Title: acsl3b (long-chain-fatty-acid--CoA ligase) in Danio rerio

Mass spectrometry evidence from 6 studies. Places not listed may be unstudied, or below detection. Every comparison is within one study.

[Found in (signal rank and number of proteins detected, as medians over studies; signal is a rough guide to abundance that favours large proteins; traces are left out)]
  sperm  rank 770 of 4700 (1 study)
  larval trunk  rank 1000 of 5700 (1 study)
  PAC2 cells  rank 1100 of 6400 (1 study)
  larva  rank 620 of 1300 (1 study)
  embryo  rank 1700 of 3800 (1 study)
  atrium  rank 3100 of 5300 (1 study)
  ventricle  rank 3300 of 5000 (1 study)